## Rrm2l1 Ribonucleoside-diphosphate reductase subunit M2, Rattus norvegicus

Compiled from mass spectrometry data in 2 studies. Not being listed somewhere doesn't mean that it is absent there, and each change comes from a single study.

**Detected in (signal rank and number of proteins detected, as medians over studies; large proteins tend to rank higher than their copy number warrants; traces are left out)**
* INS-1E cells  rank 1900 of 6300 (2 studies, 1100 to 2600)

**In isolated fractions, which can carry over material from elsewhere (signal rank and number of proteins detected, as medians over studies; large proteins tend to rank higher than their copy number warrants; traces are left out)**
* INS-1E cells, cytoplasm  rank 1300 of 6800 (1 study)

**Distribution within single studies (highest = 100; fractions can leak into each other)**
* fractions of INS-1E cells: cytoplasm 100, whole 38, nucleus 5, membranes 4

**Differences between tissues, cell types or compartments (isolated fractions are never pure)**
* cytoplasm vs total lysate [Rattus norvegicus INS-1E cells]: 2× higher (n=3)
* membrane fraction vs total lysate [Rattus norvegicus INS-1E cells]: 10× lower (n=3)
* nucleus vs total lysate [Rattus norvegicus INS-1E cells]: 7.1× lower (n=3)